# Zymomonas mobilis ZMO0059, Glycerate kinase

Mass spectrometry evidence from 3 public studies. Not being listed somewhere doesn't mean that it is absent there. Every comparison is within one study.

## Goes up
cell pellets of Zymomonas mobilis ZM4 expressing Caulobacter crescentus glycosyl hydrolase GH3 | cellobiose-adapted growth vs glucose growth | 2.2x (n=3)
anaerobic minimal-medium cultures of Zymomonas mobilis ZM4 grown on glucose | 6 h vs first sample during ammonium-limited shift to N2 fixation | 1.6x (n=3)
Zymomonas mobilis ZM4 cultures grown anaerobically | 0.3 M ethanol vs untreated minimal medium | 1.8x (n=3)
Zymomonas mobilis ZM4 cultures grown anaerobically | 0.6 M ethanol vs untreated minimal medium | 2.5x (n=3)
Zymomonas mobilis ZM4 cultures grown anaerobically | 0.8 M ethanol vs untreated minimal medium | 2.5x (n=3)
Zymomonas mobilis ZM4 cultures grown anaerobically | 0.1 M isobutanol vs untreated minimal medium | 1.9x (n=4)
Zymomonas mobilis ZM4 cultures grown anaerobically | 0.15 M isobutanol vs untreated minimal medium | 2.5x (n=4)